## CALU (Calumenin) in Bos taurus

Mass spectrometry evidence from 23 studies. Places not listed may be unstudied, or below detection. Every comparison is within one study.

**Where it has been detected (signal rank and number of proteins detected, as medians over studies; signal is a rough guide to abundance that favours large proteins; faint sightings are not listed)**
testis: rank 45 of 4400 (1 study)
myoblasts: rank 53 of 4800 (1 study)
cumulus cells: rank 93 of 2100 (1 study)
corpus luteum: rank 120 of 1700 (1 study)
4-6 cell embryo: rank 130 of 1600 (1 study)
embryo: rank 150 of 1700 (1 study)
8-12 cell embryo: rank 170 of 1600 (1 study)
endometrial epithelial cells: rank 290 of 1700 (1 study)
submandibular gland: rank 420 of 3100 (1 study)
arcuate nucleus: rank 520 of 4300 (1 study)
granulosa cells: rank 600 of 4100 (1 study)
rumen epithelium: rank 570 of 3000 (1 study)
oocytes: rank 290 of 700 (2 studies, 230 to 350)
MDBK cells (Bos taurus with Caprine alphaherpesvirus 1): rank 720 of 3100 (1 study)
blastocyst: rank 610 of 2200 (2 studies, 540 to 670)
MDBK cells: rank 750 of 3100 (1 study)
skeletal muscle: rank 640 of 940 (1 study)
anterior pituitary: rank 1400 of 3800 (1 study)
kidney: rank 2200 of 5200 (1 study)

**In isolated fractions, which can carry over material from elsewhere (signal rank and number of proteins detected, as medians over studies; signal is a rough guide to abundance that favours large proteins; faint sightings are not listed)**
articular cartilage, culture medium: rank 90 of 470 (1 study)
liver, membranes: rank 140 of 1000 (1 study)
heart, mitochondria: rank 370 of 3500 (1 study)
endometrium, decellularized extracellular matrix: rank 570 of 1900 (1 study)
ovarian medulla, decellularized extracellular matrix: rank 650 of 2200 (1 study)
rod outer segments, membranes: rank 850 of 2900 (1 study)

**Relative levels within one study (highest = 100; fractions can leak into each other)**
4-6 cell embryo 100, 8-12 cell embryo 82, blastocyst 35

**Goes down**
pregnancy month >7 vs month 1-2 [corpus luteum of German Fleckvieh dairy cows]: 1.8-fold (n=8)